Vimentin-type intermediate filament-associated coiled-coil protein (VMAC), Homo sapiens [Q2NL98]

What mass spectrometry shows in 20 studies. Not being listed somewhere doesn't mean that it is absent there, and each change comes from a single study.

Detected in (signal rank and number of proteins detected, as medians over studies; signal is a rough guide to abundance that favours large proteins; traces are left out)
ovarian tumor [no. 1300 of 8900 (1 study)]
pancreatic neuroendocrine neoplasm [no. 2400 of 7000 (1 study)]
pancreatic islets [no. 3200 of 6900 (1 study)]
exocrine pancreas [no. 3300 of 6700 (1 study)]
bone marrow plasma cells [no. 2600 of 3900 (1 study)]
MM.1S cells [no. 3300 of 6200 (2 studies, 3000 to 3600)]
breast tumor [no. 4200 of 6700 (1 study)]
transplanted colon organoids [no. 4400 of 6700 (1 study)]
cerebral organoids [no. 4200 of 6100 (1 study)]
colon organoids [no. 4500 of 6800 (1 study)]
NCI-H929 cells [no. 5200 of 8500 (1 study)]
SEM cells [no. 5500 of 8100 (1 study)]
colorectal tumor [no. 6900 of 10000 (1 study)]

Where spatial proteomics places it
nucleus (UniProt gives cytoplasm) [NCI-H1975 cells]

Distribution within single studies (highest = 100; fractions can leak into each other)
Kasumi-10 cells 100, COG-LL-394h cells 97, DND-41 cells 85, MHH-CALL-4 cells 81, down to 697 cells 28

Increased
immortalized human KM155C25 skeletal muscle satellite cells; differentiation day 1 (24 h) vs proliferating myoblasts (day -1): 1.4x (n=3)
immortalized human KM155C25 skeletal muscle satellite cells; differentiation day 2 (48 h) vs proliferating myoblasts (day -1): 1.5x (n=3)
immortalized human KM155C25 skeletal muscle satellite cells; differentiation day 3 (72 h) vs proliferating myoblasts (day -1): 1.7x (n=3)
immortalized human KM155C25 skeletal muscle satellite cells; differentiation day 4 (96 h) vs proliferating myoblasts (day -1): 1.8x (n=3)
human ReNcell neural stem cells differentiated into neurons; day 3 vs day 0 of neuronal induction, 2D culture: 1.9x (n=2)
human ReNcell neural stem cells differentiated into neurons; day 8 vs day 0 of neuronal induction, 2D culture: 2.4x (n=2)
human ReNcell neural stem cells differentiated into neurons; day 3 vs day 0 of neuronal induction, 3D culture: 1.3x (n=2)
human SH-SY5Y neuroblastoma cells; differentiated vs undifferentiated, wild type: quantified only in Diff WT (n=3)

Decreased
primary B cells isolated from human peripheral blood and cultured; EBV infection (2 days) vs uninfected: 1.8x (n=3)
primary B cells isolated from human peripheral blood and cultured; EBV infection (4 days) vs uninfected: 3.6x (n=3)
primary B cells isolated from human peripheral blood and cultured; EBV infection (7 days) vs uninfected: 3.7x (n=3)
primary B cells isolated from human peripheral blood and cultured; EBV infection (14 days) vs uninfected: 3.5x (n=3)
primary B cells isolated from human peripheral blood and cultured; EBV infection (28 days) vs uninfected: 2.7x (n=3)
human induced pluripotent stem cells 201B7 vs human dermal fibroblasts HDF1388 in culture; iPSC 201B7 vs parental dermal fibroblasts: quantified only in Fibroblasts (n=3)

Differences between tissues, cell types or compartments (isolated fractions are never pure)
Homo sapiens CD4+ T cells; membrane/organelle fraction vs cytosol, resting cells: 1.4x lower (n=3)